**Homo sapiens ZNF347 (Zinc finger protein 347) [Q96SE7]**

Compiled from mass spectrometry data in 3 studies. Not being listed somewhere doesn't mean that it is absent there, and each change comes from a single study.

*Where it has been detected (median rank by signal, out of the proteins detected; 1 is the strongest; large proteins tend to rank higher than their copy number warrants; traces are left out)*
synovial membrane  #4300 of 7000 (1 study)

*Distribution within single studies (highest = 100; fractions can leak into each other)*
COG-LL-394h cells 100, TMD5 cells 62, MOLT-3 cells 60, REH cells 54, down to TANOUE cells 3

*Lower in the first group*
day 7 of neuronal differentiation vs undifferentiated iPSCs [human KOLF2.1J iPSCs differentiated into neurons in culture]: 1.6x (n=5)
day 10 of neuronal differentiation vs undifferentiated iPSCs [human KOLF2.1J iPSCs differentiated into neurons in culture]: 4.2x (n=5)
day 14 of neuronal differentiation vs undifferentiated iPSCs [human KOLF2.1J iPSCs differentiated into neurons in culture]: 3.4x (n=5)
day 21 of neuronal differentiation vs undifferentiated iPSCs [human KOLF2.1J iPSCs differentiated into neurons in culture]: 3.5x (n=5)
day 28 of neuronal differentiation vs undifferentiated iPSCs [human KOLF2.1J iPSCs differentiated into neurons in culture]: quantified only in day 0 (n=5)